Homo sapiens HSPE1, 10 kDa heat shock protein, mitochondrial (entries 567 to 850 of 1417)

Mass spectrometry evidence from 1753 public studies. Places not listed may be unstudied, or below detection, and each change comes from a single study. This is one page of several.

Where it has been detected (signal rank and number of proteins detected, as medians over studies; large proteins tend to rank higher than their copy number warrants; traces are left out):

- melanoma — #310 of 7300 (3 studies, 98 to 620)
- trophectoderm stem cells — #200 of 3000 (1 study)
- AML blasts — #280 of 5800 (2 studies, 230 to 320)
- UM-UC-3 cells — #240 of 4100 (2 studies, 97 to 380)
- RT-112 cells — #190 of 2600 (2 studies, 22 to 350)
- SW480 and SW620 cells — #220 of 3700 (1 study)
- colon — #190 of 2700 (11 studies, middle half 97 to 270)
- prostate tumor xenograft — #140 of 1500 (1 study)
- JSQ-3 cells — #210 of 3300 (1 study)
- cerebellar white matter — #110 of 890 (1 study)
- UT-7 cells — #290 of 5900 (1 study)
- esophageal epithelium — #190 of 2500 (1 study)
- temporal lobe — #230 of 3800 (1 study)
- peripheral blood leukocytes — #240 of 4100 (1 study)
- chorionic villus — #99 of 680 (1 study)
- KG-1a cells — #300 of 6000 (1 study)
- myotubes — #190 of 2500 (3 studies, 110 to 1200)
- WM-266-4 cells — #190 of 2500 (1 study)
- SiHa cells — #150 of 1400 (1 study)
- ML-2 cells — #300 of 5800 (1 study)
- LNCaP-abl cells — #170 of 1900 (1 study)
- 3D intestinal model — #130 of 1100 (1 study)
- heart — #190 of 2400 (6 studies, 43 to 630)
- lateral ganglionic eminence — #110 of 770 (1 study)
- thrombus — #190 of 2300 (1 study)
- Ewing sarcoma cells — #340 of 7300 (1 study)
- NB4 cells — #280 of 4900 (2 studies, 120 to 430)
- metastatic pancreatic ductal adenocarcinoma tumor — #330 of 7000 (1 study)
- SD-1 cells — #300 of 5700 (1 study)
- ME-1 cells — #300 of 5800 (1 study)
- A549 cells (Homo sapiens with Human adenovirus C serotype 5) — #300 of 5600 (1 study)
- NCI-H660 cells — #390 of 9500 (1 study)
- KM12SM cells — #330 of 6700 (1 study)
- hCMEC/D3 cells — #300 of 5500 (2 studies, 86 to 510)
- NALM-6 cells — #360 of 8100 (1 study)
- hepatic stellate cells — #320 of 6400 (1 study)
- pancreatic tumor epithelium — #230 of 3200 (1 study)
- A431/CCKBR cells — #240 of 3500 (1 study)
- pancreas — #210 of 2600 (7 studies, 25 to 460)
- dorsal subventricular zone — #110 of 770 (1 study)
- Purkinje cells — #240 of 3400 (1 study)
- aortic valve — #250 of 3800 (1 study)
- adipose-derived stem cells — #230 of 3100 (1 study)
- 92-1 cells — #220 of 2900 (1 study)
- BPH1 cells — #160 of 1600 (1 study)
- UPMM2 cells — #230 of 3000 (1 study)
- medulla oblongata — #220 of 2900 (1 study)
- pluripotent stem cell-derived neurons — #270 of 4100 (1 study)
- 2102Ep cells — #240 of 3200 (1 study)
- endometrial stromal cells — #150 of 1300 (1 study)
- BxPC-3 cells — #220 of 2800 (4 studies, 75 to 320)
- HFE145 cells — #210 of 2400 (1 study)
- OE19 cells — #240 of 3200 (1 study)
- meningioma — #160 of 1300 (2 studies, 130 to 180)
- KM12C cells — #360 of 6800 (1 study)
- bone marrow plasma cells — #310 of 4900 (2 studies, 30 to 580)
- Mono-Mac-6 cells — #340 of 6000 (1 study)
- Hs 578T cells — #330 of 5600 (2 studies, 220 to 440)
- colon mucosa — #270 of 3700 (4 studies, 120 to 700)
- fibroblasts — #340 of 5700 (6 studies, 22 to 1900)
- triple-negative breast cancer cells — #210 of 2300 (1 study)
- skin fibroblasts — #280 of 4100 (8 studies, middle half 220 to 490)
- terminal ileum — #170 of 1500 (1 study)
- 3D intestinal model (Homo sapiens with Entamoeba histolytica) — #160 of 1200 (1 study)
- JeKo-1 cells — #330 of 5500 (1 study)
- dental pulp stem cells — #300 of 4400 (1 study)
- liver sinusoidal endothelial cells — #370 of 6800 (1 study)
- lung airway cells — #170 of 1500 (1 study)
- C-33 A cells — #170 of 1400 (1 study)
- monocyte-derived dendritic cells — #210 of 2100 (1 study)
- pancreatic islets — #310 of 4700 (3 studies, 22 to 390)
- right ventricle myocardium — #230 of 2600 (1 study)
- VM-Cub-1 cells — #220 of 2400 (1 study)
- cartilage chondrocytes — #250 of 3100 (1 study)
- small airway — #230 of 2600 (1 study)
- NCM460 cells — #170 of 1300 (1 study)
- AC16 cells (Homo sapiens with Severe acute respiratory syndrome coronavirus 2) — #300 of 4400 (1 study)
- ovary — #280 of 3600 (2 studies, 93 to 460)
- pancreatic tumor — #330 of 5100 (4 studies, 240 to 670)
- type 1 skeletal muscle fibers — #200 of 1900 (1 study)
- meninges — #250 of 2800 (2 studies, 180 to 320)
- SKOV3-IP1 cells — #370 of 6300 (1 study)
- thyroid gland — #300 of 4000 (3 studies, 100 to 380)
- gastric tumor stroma — #190 of 1500 (1 study)
- LN-18 cells — #230 of 2300 (1 study)
- skull bone marrow — #320 of 4300 (1 study)
- proximal colon — #190 of 1600 (1 study)
- stem cell-derived cerebral organoids — #360 of 5600 (1 study)
- naive B cells — #280 of 3300 (2 studies)
- mature monocyte-derived dendritic cells — #300 of 3800 (1 study)
- WPMY-1 cells — #270 of 3100 (1 study)
- nasal mucosa — #240 of 2400 (2 studies, 200 to 290)
- striatum — #140 of 840 (1 study)
- glioma stem cells — #420 of 7000 (3 studies, 83 to 640)
- subplate — #140 of 830 (1 study)
- BT12 cells — #240 of 2400 (1 study)
- colon submucosa/wall — #280 of 3000 (1 study)
- RPE1 cells — #280 of 3000 (5 studies, 230 to 570)
- mesangial cells — #420 of 6800 (1 study)
- craniopharyngioma — #300 of 3600 (1 study)
- OECM-1 cells — #410 of 6700 (1 study)
- Ishikawa cells — #370 of 5400 (2 studies, 87 to 660)
- distal colon — #200 of 1600 (1 study)
- maternal-fetal contact region — #180 of 1200 (1 study)
- bile duct — #270 of 2800 (2 studies, 220 to 320)
- intestine — #250 of 2400 (2 studies, 63 to 440)
- dental pulp — #150 of 870 (1 study)
- SQ20B cells — #290 of 3200 (1 study)
- MO3.13 cells — #230 of 2000 (3 studies, 160 to 320)
- glomeruli — #210 of 1600 (3 studies, 120 to 900)
- ARPE-19 cells — #430 of 6600 (2 studies, 140 to 720)
- CD34+ bone marrow cells — #340 of 4100 (1 study)
- type 2 skeletal muscle fibers — #230 of 1900 (1 study)
- buccal epithelial cells — #110 of 440 (1 study)
- prostate — #270 of 2500 (5 studies, 140 to 340)
- gingival crevicular fluid (Homo sapiens with microbial community) — #270 of 2500 (1 study)
- HK-2 cells (Homo sapiens with Severe acute respiratory syndrome coronavirus 2) — #360 of 4300 (1 study)
- brain parenchyma — #130 of 570 (1 study)
- mesenchymal stem cells — #380 of 4800 (4 studies, 330 to 700)
- N/TERT keratinocytes — #380 of 4700 (1 study)
- MDA-MB-435 cells — #250 of 2000 (1 study)
- mature monocyte-derived dendritic cells (Homo sapiens with human herpesvirus 1) — #340 of 3800 (1 study)
- lung — #300 of 3100 (11 studies, middle half 190 to 430)
- cancer cell lines — #460 of 6900 (2 studies, 100 to 820)
- dermal interstitial fluid — #200 of 1300 (1 study)
- bone marrow mesenchymal stromal cells — #390 of 4800 (2 studies, 180 to 600)
- tonsil — #340 of 3600 (2 studies, 280 to 390)
- HCA2 fibroblasts — #250 of 2000 (1 study)
- trophoblast stem cells — #410 of 5200 (2 studies, 50 to 760)
- retina — #360 of 4100 (2 studies, 260 to 460)
- organotypic epidermis — #470 of 6700 (1 study)
- HFF-1 cells — #400 of 4700 (4 studies, 53 to 620)
- vertebral bone marrow — #160 of 760 (1 study)
- T2 cells — #400 of 4700 (1 study)
- frontal lobe — #320 of 3000 (1 study)
- circulating osteoprogenitor cells — #310 of 2900 (1 study)
- neural retina — #170 of 810 (1 study)
- naive T cells — #440 of 5400 (1 study)
- monocyte-derived mature dendritic cells — #370 of 3900 (1 study)
- visceral adipose tissue — #260 of 1900 (2 studies, 130 to 390)
- Huh1 cells — #460 of 5900 (2 studies, 28 to 890)
- heart left ventricle — #330 of 3100 (5 studies, 79 to 520)
- monocyte-derived mature dendritic cells (Homo sapiens with Human alphaherpesvirus 1) — #380 of 3900 (1 study)
- skin — #260 of 1800 (15 studies, middle half 160 to 320)
- HBEC3-KT cells — #420 of 4600 (1 study)
- iPSC-derived neuronal cells — #540 of 7600 (1 study)
- cardiac fibroblasts — #350 of 3200 (2 studies, 320 to 380)
- kidney stone — #120 of 400 (1 study)
- ABC-1 cells — #360 of 3300 (1 study)
- lung alveoli — #260 of 1700 (1 study)
- retinal pigment epithelium — #530 of 7100 (1 study)
- H292 cells — #260 of 1700 (1 study)
- vagina (microbial community with Homo sapiens) — #140 of 520 (1 study)
- iPSC-derived retinal pigment epithelium — #560 of 7600 (1 study)
- peripheral blood mononuclear cells — #490 of 5900 (5 studies, 53 to 540)
- SCaBER cells — #470 of 5400 (1 study)
- HMC3 cells — #580 of 8100 (2 studies, 14 to 1200)
- foreskin fibroblasts — #360 of 3000 (3 studies, 290 to 3300)
- HFE cells — #270 of 1700 (1 study)
- embryo — #230 of 1200 (1 study)
- bone marrow mesenchymal progenitor cells — #390 of 3500 (1 study)
- dentate gyrus — #470 of 4900 (1 study)
- appendix — #300 of 2000 (1 study)
- monocyte-derived mature dendritic cells (Homo sapiens with Human alphaherpesvirus 2) — #430 of 3900 (1 study)
- stratum corneum — #410 of 3500 (1 study)
- epidermis — #300 of 1900 (5 studies, 230 to 620)
- monocytes — #370 of 2900 (4 studies, 230 to 590)
- olfactory bulb — #380 of 3000 (2 studies, 310 to 450)
- skeletal muscle — #320 of 2100 (16 studies, middle half 180 to 410)
- chorionic villi — #270 of 1500 (1 study)
- hair shaft — #150 of 440 (2 studies, 120 to 170)
- blood neutrophils — #410 of 3500 (10 studies, middle half 330 to 680)
- platelets — #390 of 3100 (7 studies, 170 to 780)
- bladder cancer cell lines — #490 of 4900 (1 study)
- exocrine pancreas parenchyma — #350 of 2500 (1 study)
- epithelium overlying fibroblastic foci — #360 of 2500 (1 study)
- SW1710 cells — #360 of 2500 (1 study)
- mature monocyte-derived dendritic cells (Homo sapiens with human herpesvirus 2) — #440 of 3800 (1 study)
- sonicate fluid — #310 of 1900 (2 studies, 260 to 360)
- HFFF-TERT fibroblasts (Homo sapiens with Vaccinia virus) — #600 of 6900 (2 studies, 340 to 850)
- amnion — #330 of 2100 (1 study)
- blood platelets — #320 of 1900 (3 studies, 250 to 1400)
- gingiva — #270 of 1400 (1 study)
- lung microvascular endothelial cells — #490 of 4600 (1 study)
- monocyte-derived macrophages — #460 of 3900 (10 studies, middle half 130 to 710)
- myoblasts — #380 of 2700 (2 studies, 230 to 530)
- white blood cells — #340 of 2100 (2 studies, 280 to 390)
- fibroblastic foci — #330 of 2000 (2 studies, 320 to 340)
- HBLAK cells — #360 of 2400 (1 study)
- skeletal muscle fibers — #340 of 2200 (7 studies, 61 to 1200)
- synovial membrane — #620 of 7000 (1 study)
- KBM-7 cells — #660 of 7500 (1 study)
- HFFF-TERT fibroblasts (Homo sapiens with Human betaherpesvirus 5) — #640 of 7000 (2 studies, 590 to 680)
- vestibular schwannoma — #180 of 530 (1 study)
- ileal surface epithelium — #250 of 1100 (1 study)
- HFFF-TERT fibroblasts — #640 of 6900 (2 studies, 350 to 920)
- cortex-derived Silk-Ovarioids — #180 of 580 (1 study)
- SK-N-SH cells (Homo sapiens with Severe acute respiratory syndrome coronavirus 2) — #520 of 4600 (1 study)
- RD cells (Homo sapiens with Enterovirus A71) — #390 of 2600 (1 study)
- lymphoblastoid cells — #470 of 3600 (2 studies, 380 to 550)
- white matter — #350 of 2000 (6 studies, 84 to 1400)
- C-28/I2 cells — #480 of 3800 (1 study)
- lung tumor — #540 of 4700 (5 studies, 120 to 1500)
- anus — #400 of 2600 (1 study)
- urinary bladder — #440 of 3100 (2 studies, 330 to 540)
- memory T cells — #590 of 5500 (1 study)
- iPSC-derived cortical neurons — #590 of 5500 (2 studies, 65 to 1100)
- tubulointerstitium — #290 of 1300 (1 study)
- intestinal epithelial cell monolayers — #590 of 5500 (1 study)
- NCI-H1568 cells — #680 of 7200 (1 study)
- soleus muscle — #550 of 4700 (2 studies, 450 to 660)
- dermis — #390 of 2300 (3 studies, 170 to 850)
- small intestine epithelium — #240 of 890 (1 study)
- lymph node perfusate — #310 of 1500 (1 study)
- carotid artery — #290 of 1300 (2 studies, 250 to 330)
- thoracic aorta — #680 of 6800 (1 study)
- stem cell-derived cardiomyocyte aggregates — #520 of 4000 (1 study)
- myoblasts (Homo sapiens with Zika virus) — #470 of 3300 (1 study)
- brain capillary — #160 of 390 (1 study)
- endothelial cells — #430 of 2700 (2 studies, 22 to 830)
- MCF7 and T47D cells — #720 of 7400 (1 study)
- mature scar — #320 of 1400 (1 study)
- GAMG cells — #700 of 7000 (2 studies, 320 to 1100)
- iPS cells — #490 of 3400 (5 studies, 24 to 530)
- thyroid — #380 of 1900 (3 studies, 150 to 440)
- breast — #410 of 2300 (6 studies, 160 to 690)
- B cells — #470 of 2900 (3 studies, 180 to 600)
- medulla-derived Silk-Ovarioids — #210 of 580 (1 study)
- olfactory mucosa — #510 of 3300 (1 study)
- femoral artery — #540 of 3600 (1 study)
- breast lobules — #270 of 900 (1 study)
- left atrial appendage — #430 of 2200 (1 study)
- nasal secretions — #350 of 1400 (1 study)
- carotid atherosclerotic plaque — #510 of 3000 (2 studies, 370 to 650)
- HFFF2 cells — #760 of 6700 (1 study)
- renal proximal tubular epithelial cells — #820 of 7500 (1 study)
- skeletal muscle myotubes — #550 of 3400 (2 studies, 190 to 910)
- intracranial artery — #200 of 420 (1 study)
- sural nerve — #290 of 920 (1 study)
- menstrual blood-derived mesenchymal stem cells — #350 of 1300 (1 study)
- renal proximal tubular epithelial cells (Homo sapiens with BK polyomavirus) — #850 of 7500 (1 study)
- testis — #610 of 3900 (2 studies, 470 to 750)
- monocytes (Homo sapiens with Zika virus) — #530 of 2800 (1 study)
- MRC-5 cells — #590 of 3500 (3 studies, 180 to 1200)
- coronary artery smooth muscle cells — #600 of 3600 (2 studies, 250 to 960)
- adipocytes — #610 of 3700 (2 studies, 96 to 1100)
- spleen — #570 of 3200 (1 study)
- articular cartilage — #630 of 3800 (2 studies, 190 to 1100)
- skin epidermis — #160 of 240 (1 study)
- leukocytes — #300 of 880 (1 study)
- urothelial tumor cells — #640 of 3700 (1 study)
- OKF6/TERT1 cells — #670 of 4100 (1 study)
- kidney tubular epithelial cells — #1000 of 9200 (1 study)
- epiretinal membrane — #360 of 1200 (1 study)
- cerebral arteries — #220 of 430 (1 study)
- glioblastoma stem cells — #580 of 2900 (2 studies, 560 to 600)
- urothelial cells — #940 of 7500 (1 study)
- seminal vesicle — #470 of 1800 (1 study)
- HFF-1 cells (Homo sapiens with Monkeypox virus) — #600 of 3000 (1 study)
- lentoid bodies — #1000 of 8700 (1 study)
- urothelial cells (Homo sapiens with BK polyomavirus) — #960 of 7500 (1 study)
- ocular surface — #440 of 1600 (1 study)
- muscle-tendon tissue — #610 of 3000 (1 study)
- infrarenal aorta — #550 of 2300 (1 study)
- premotor cortex — #690 of 3700 (1 study)
- mammary epithelial and breast cancer cell lines — #740 of 4300 (1 study)
- sputum — #490 of 1800 (3 studies, 350 to 650)
- uterine fluid — #570 of 2400 (1 study)
- placenta barrier model — #980 of 7000 (1 study)
- intermediate monocytes — #760 of 4100 (1 study)
- naive pluripotent stem cells — #780 of 4300 (1 study)
- Tig120 fibroblasts — #710 of 3500 (1 study)
- HEK293T cells (Homo sapiens with Human immunodeficiency virus 1) — #360 of 890 (1 study)
- SNU-475 cells — #390 of 1000 (1 study)
- low-density neutrophils — #690 of 3200 (1 study)
- podocytes — #630 of 2700 (2 studies, 300 to 970)
- HCC38 cells — #380 of 960 (1 study)
- semen — #330 of 720 (1 study)
- bronchoalveolar lavage fluid — #560 of 2000 (3 studies, 270 to 570)
- KM12L4a cells — #960 of 5600 (1 study)
- HEK293T cells (Homo sapiens with Severe acute respiratory syndrome coronavirus 2) — #930 of 5200 (1 study)
- bone marrow mesenchymal stem cells — #820 of 4000 (3 studies, 340 to 2000)
- pancreatic stellate cells — #670 of 2600 (2 studies, 130 to 1200)
- macrophages — #790 of 3600 (2 studies, 470 to 1100)